Arabidopsis thaliana At5g10830 ((thale cress) hypothetical protein)

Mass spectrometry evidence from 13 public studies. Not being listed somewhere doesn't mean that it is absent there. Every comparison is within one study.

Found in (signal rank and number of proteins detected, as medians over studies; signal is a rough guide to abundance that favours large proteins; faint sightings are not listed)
- root	#1400 of 7100 (4 studies, 790 to 2200)
- seedling	#2400 of 6000 (6 studies, 1700 to 4000)
- seed	#5200 of 7800 (1 study)

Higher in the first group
- 3-day-old Arabidopsis thaliana seedlings | bpg2-2 mutant vs wild type | 2.9x (n=3)
- 3-day-old Arabidopsis thaliana seedlings | bpg2 mutant with heterozygous uS10c deletion vs wild type | 2.5x (n=3)
- Arabidopsis thaliana Col-0 plants | nitrogen starvation vs control with nitrogen | 2.5x (n=4)
- Arabidopsis thaliana plants | carbon starvation vs control with carbon, in atg5 knockout | 1.5x (n=4)
- Arabidopsis thaliana plants | nitrogen starvation vs control with nitrogen, in atg5 knockout | 2.3x (n=4)
- Arabidopsis thaliana plants | carbon starvation vs control with carbon, in atg7 knockout | 1.7x (n=4); this study has 2 more such comparisons

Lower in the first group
- whole seedlings of Arabidopsis thaliana Col-0 grown 3 days in the dark | 72 h white light vs 0 h (etiolated) | 2.5x (n=3)
- whole seedlings of Arabidopsis thaliana Col-0 grown 3 days in the dark | 96 h white light vs 0 h (etiolated) | 2.8x (n=3)